# Polyamine-modulated factor 1 (Pmf1), Mus musculus

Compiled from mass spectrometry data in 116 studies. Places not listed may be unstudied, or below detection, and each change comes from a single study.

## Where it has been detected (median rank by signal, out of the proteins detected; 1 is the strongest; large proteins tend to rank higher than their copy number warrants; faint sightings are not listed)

• mini-oocytes | no. 1700 of 6000 (1 study)
• neural stem cells | no. 1800 of 6000 (2 studies, 950 to 2700)
• forearm bone | no. 2300 of 6400 (1 study)
• E0771 cells | no. 2300 of 6000 (1 study)
• immortalized bone marrow-derived macrophages | no. 2100 of 5100 (1 study)
• neocortex | no. 2200 of 5100 (1 study)
• femur | no. 2500 of 6200 (1 study)
• pelvis | no. 2500 of 6100 (1 study)
• bone marrow inflammatory monocytes | no. 2600 of 6700 (1 study)
• lung adenocarcinoma cells | no. 2600 of 5500 (1 study)
• small cell lung cancer cells | no. 2600 of 5700 (1 study)
• cytotoxic T cells | no. 2900 of 6700 (4 studies, 2100 to 3800)
• Neuro-2a cells | no. 2700 of 5500 (2 studies, 2300 to 3100)
• embryonic stem cells | no. 2800 of 5900 (14 studies, middle half 2600 to 3200)
• Hoxb8 progenitor cells | no. 2500 of 4800 (1 study)
• spermatogonia | no. 2800 of 5900 (2 studies, 2400 to 3300)
• spleen | no. 3400 of 8300 (2 studies, 2700 to 4100)
• MutuDC cells | no. 3000 of 6400 (1 study)
• mIMCD-3 cells | no. 2700 of 5100 (2 studies, 2400 to 3000)
• preCFU-E bone marrow progenitors | no. 2600 of 4400 (1 study)
• pancreatic cancer cells | no. 3300 of 7100 (1 study)
• T cells | no. 3400 of 7400 (1 study)
• pluripotent stem cells | no. 3400 of 7000 (1 study)
• blood progenitor cells | no. 3700 of 8300 (1 study)
• bone marrow pro/pre-B cells | no. 2600 of 4200 (1 study)
• posterior presomitic mesoderm | no. 3500 of 7400 (1 study)
• somites | no. 3500 of 7500 (1 study)
• anterior presomitic mesoderm | no. 3600 of 7500 (1 study)
• embryonic fibroblasts | no. 3400 of 6700 (10 studies, middle half 2700 to 4400)
• preMegE bone marrow progenitors | no. 2700 of 4200 (1 study)
• spermatocytes | no. 3500 of 7000 (1 study)
• BV-2 cells | no. 3300 of 6200 (3 studies, 3200 to 4400)
• colon | no. 4100 of 9400 (2 studies, 3300 to 4900)
• ML-1 cells | no. 3600 of 7000 (1 study)
• round spermatids | no. 3700 of 7000 (1 study)
• hematopoietic progenitor cells | no. 3600 of 6600 (1 study)
• kidney medullary cells | no. 2900 of 4200 (1 study)
• AML cells | no. 3400 of 5600 (1 study)
• Ba/F3 cells | no. 3400 of 5700 (1 study)
• pancreatic epithelial cells | no. 3300 of 5400 (1 study)
• CD8+ T cells | no. 3700 of 6700 (7 studies, 2800 to 4900)
• primary myoblasts | no. 3500 of 6000 (1 study)
• NIH-3T3 cells | no. 3800 of 6800 (2 studies)
• gastruloids | no. 3300 of 5000 (1 study)
• mast cells | no. 3800 of 6600 (1 study)
• colon epithelial cells | no. 3200 of 4700 (1 study)
• embryo | no. 3600 of 5700 (1 study)
• retinal progenitor cells | no. 3300 of 4700 (1 study)
• spinal cord neural stem cells | no. 3500 of 5400 (1 study)
• neuroblastoma tumor | no. 4300 of 8200 (2 studies, 4100 to 4600)
• embryo head | no. 4100 of 7400 (1 study)
• spinal cord stem cell cultures | no. 4200 of 7700 (1 study)
• B cells | no. 4200 of 7500 (1 study)
• pancreatic cancer organoids | no. 3500 of 5100 (1 study)
• CD4+ T cells | no. 4000 of 6600 (4 studies, 2600 to 5200)
• Th2 cells | no. 4200 of 7100 (1 study)
• head | no. 3800 of 5800 (1 study)
• BMA3.1A7 cells | no. 3900 of 5500 (1 study)
• thymus | no. 4600 of 7900 (2 studies, 4300 to 4900)
• Hepa 1-6 cells | no. 4100 of 6100 (2 studies, 2900 to 5300)
• ovary | no. 4700 of 7900 (1 study)
• B16-F10 cells | no. 4600 of 7400 (1 study)
• activated B cells | no. 5000 of 7800 (2 studies, 4100 to 5800)
• gonadal white adipocytes | no. 4900 of 7600 (1 study)
• lymph node T cells | no. 4800 of 7000 (1 study)
• muscle stem cells | no. 4800 of 6900 (1 study)

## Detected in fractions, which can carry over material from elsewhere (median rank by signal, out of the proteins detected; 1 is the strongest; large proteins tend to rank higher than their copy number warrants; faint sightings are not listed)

• embryonic stem cells, mitotic chromosomes | no. 660 of 3100 (1 study)
• bone marrow, cytoplasm | no. 1600 of 8000 (1 study)

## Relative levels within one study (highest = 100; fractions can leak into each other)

• fractions of neural stem cells: nucleus 100, whole 49, cytosol 46

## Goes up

• primary B cells from mouse lymph nodes, activated in culture | LPS + IL-4 stimulation vs naive | quantified only in LPS + IL-4 (n=3)
• primary B cells from mouse lymph nodes | activated vs naive | 19-fold (n=3)
• CD19+ B cells sorted from lymph nodes of adult C57BL/6 mice | LPS and IL-4 (24 h) vs naive | 27-fold (n=3)
• membrane fraction of bone marrow cells from INR leukemic mice co-cultured with bone marrow endothelial cells | Compound 27 Elovl1 inhibitor (7 days) vs vehicle | 1.7-fold (n=3)
• CD8+ T cells from wild-type mice | CD3/CD28 stimulation for 48 h vs not stimulated, Foxk1 knockout | 3.6-fold (n=4)
• epiblast-like cells differentiated for 48 h from mouse J1 embryonic stem cells vs naive mouse J1 embryonic stem cells cultured in 2i/LIF | epiblast-like cells (48 h differentiation) vs naive embryonic stem cells, both wild type | 2.8-fold (n=3)
• mouse embryonic stem cell-derived gastruloids | 120 h vs 0 h | 1.5-fold (n=3)
• organic phase (non-RNA-bound) protein fraction (OOPS) of mouse iKras pancreatic ductal adenocarcinoma cells | Kras G12D induction (doxycycline 24 h) vs uninduced | 2.5-fold (n=8)
• intestinal epithelial cells isolated from the colon of mice | wild-type Citrobacter rodentium infection vs uninfected | 2.7-fold (n=2)
• liver of mice | CDAHFD vs regular chow | quantified only in CDAHFD (n=6)
• liver of C57BL/6J mice | 4 weeks vs 1 week of age | 4-fold (n=10)
• mouse oocytes and preimplantation embryos | morula vs 8-cell embryo | 2.8-fold (n=3)

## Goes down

• splenic CD23+ B cells from mice, purified and stimulated in vitro | TLR9 ligand added vs none, in wild-type B cells stimulated with anti-IgM and anti-CD40 | 1.5-fold (n=4)
• splenic CD23+ B cells from mice, purified and stimulated in vitro | TLR9 ligand added vs none, in Rock1 knockout B cells stimulated with anti-IgM and anti-CD40 | 1.6-fold (n=4)
• sorted CD45-intermediate B220-intermediate IgM-negative pro- and pre-B cell precursors from bone marrow of mice | leukemia with heterozygous mutant IL7R vs control pro/pre-B cells | 1.6-fold (n=3)
• primary CD4+ T cells from mice transduced with a Foxk1 vector vs primary CD4+ T cells from mice transduced with an empty vector | FOXK1 overexpression vs empty vector, both activated with CD3/CD28 for 48 h | 1.7-fold (n=4)
• primary CD4+ T cells from mice transduced with an empty vector | CD3/CD28 activation for 48 h vs non-stimulated, empty vector | 1.6-fold (n=4)
• EpCAM+ colonic epithelial cells sorted from distal colon of C57BL/6 mice | C. rodentium-attached vs non-attached cells, wild-type infection at 6 dpi | 2.7-fold (n=3)
• EpCAM+ colonic epithelial cells sorted from distal colon of C57BL/6 mice | C. rodentium-attached vs non-attached cells, CRM12 infection at 6 dpi | 1.9-fold (n=3)
• mouse embryonic fibroblasts with non-phosphorylatable eIF2α (S51A, A/A) | 200 nM halofuginone (5 h) vs untreated, in eIF2α A/A cells | 1.3-fold (n=2)
• neutrophils differentiated from mouse Hoxb8 cells for 4 days vs mouse Hoxb8 cell-derived progenitors, before differentiation | day 4 neutrophils vs day 0 progenitors, control cells | 2.4-fold (n=3)
• J774.2 mouse macrophage cells | Mycobacterium tuberculosis infection (MOI 5, 24 h) vs uninfected | 2.1-fold (n=3)
• cultured primary mouse mast cells | IgE and IL-33 vs untreated | 1.8-fold (n=4)
• cultured primary mouse mast cells | IL-4 and IL-33 vs untreated | 1.7-fold (n=4)
• cultured primary mouse mast cells | IgE, IL-4 and IL-33 vs untreated | 2.6-fold (n=4)
• mouse embryonic fibroblast (MEF) cells | osmotic stress (sucrose 450 mosm/L, 24 h) vs control medium, both mock transfected | quantified only in mock control (n=5)
• neocortex lysate of CD-1 mice | E15.5 vs E14 | 2-fold (n=3)
• phagosomes isolated from RAW264.7 mouse macrophages | IFN-γ activation vs resting | quantified only in resting (n=3)
• RAW264.7-Dox-Cas9 mouse macrophage cells with Cas9 induced by doxycycline | LPS vs untreated, in ROSA control knockout cells | 2.3-fold (n=3)
• spleen of C57BL/6J mice | 4 weeks vs 1 week of age | 2.1-fold (n=10)
• spleen of C57BL/6J mice | 8 weeks vs 4 weeks of age | 1.9-fold (n=10)

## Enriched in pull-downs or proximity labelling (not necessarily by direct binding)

• affinity pull-downs from cultured mouse cells | TBK1 pull-down vs GFP alone | quantified only in TBK1 bait (n=8)
• mitotic lysate pellet of metaphase-arrested mouse E14Tg2a embryonic stem cells | flow-sorted mitotic chromosomes vs mitotic lysate pellet | 4.1-fold (n=3)
• anti-FLAG pull-downs from nuclear extracts of mouse P19 cells expressing Trnp1 | FLAG-Trnp1 pull-down vs untagged Trnp1 control | 2.2-fold (n=3)

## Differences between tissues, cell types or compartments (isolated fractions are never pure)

• mouse neural stem cells | nucleus vs whole cell input | 2-fold higher (n=4)
• mouse neural stem cells | nucleus vs cytosol | 2.2-fold higher (n=4)

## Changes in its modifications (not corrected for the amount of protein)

• S18 phosphorylation (Q9CPV5): ULK1/ULK2 double knockout mouse embryonic fibroblasts | HBSS starvation (1 h) vs fed DMEM, in ULK1-re-expressing cells | 1.6-fold higher (n=5)
• S19 phosphorylation (Q9CPV5): mouse Ba/F3 pro-B cells expressing JAK2 | JAK2 V617F vs wild-type JAK2, both untreated | 3.1-fold higher (n=4)
• S19 phosphorylation (Q9CPV5): mouse NMuMG mammary epithelial cells stably expressing the indicated construct | Fgfr2 lacking exon 18 overexpression vs GFP | quantified only in GFP control (n=4)
• S19 phosphorylation (Q9CPV5): mouse NMuMG mammary epithelial cells stably expressing the indicated construct | Fgfr2 lacking exon 18 vs full-length Fgfr2 | quantified only in Fgfr2-FL (n=4)
• S5 and/or S8 phosphorylation (Q9CPV5): mouse Ba/F3 pro-B cells expressing JAK2 V617F | Ybx1 shRNA knockdown vs non-targeting shRNA | quantified only in Ybx1 knockdown (n=4)